## Gallus gallus PPP1CB, Serine/threonine-protein phosphatase PP1-beta catalytic subunit

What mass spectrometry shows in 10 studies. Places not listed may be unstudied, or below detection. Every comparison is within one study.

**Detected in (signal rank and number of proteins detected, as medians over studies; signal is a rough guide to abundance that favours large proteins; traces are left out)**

  midbrain | no. 480 of 5800 (1 study)
  brain | no. 680 of 6300 (1 study)
  embryonic fibroblasts | no. 700 of 2300 (1 study)
  liver | no. 1300 of 5300 (1 study)
  DF-1 cells (Gallus gallus with Infectious bursal disease virus) | no. 1100 of 2900 (1 study)
  DF-1 cells | no. 1100 of 2800 (1 study)
  DT40 cells | no. 1600 of 5100 (2 studies, 1100 to 2000)
  egg tooth | no. 880 of 1400 (1 study)
  bursa of Fabricius (Gallus gallus with Reticuloendotheliosis virus) | no. 1800 of 5600 (1 study)
  breast muscle | no. 880 of 1300 (1 study)
  upper beak epithelium | no. 960 of 1500 (1 study)

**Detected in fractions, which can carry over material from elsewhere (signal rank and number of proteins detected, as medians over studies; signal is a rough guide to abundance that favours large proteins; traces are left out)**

  DT40 cells, chromatin | no. 900 of 4200 (1 study)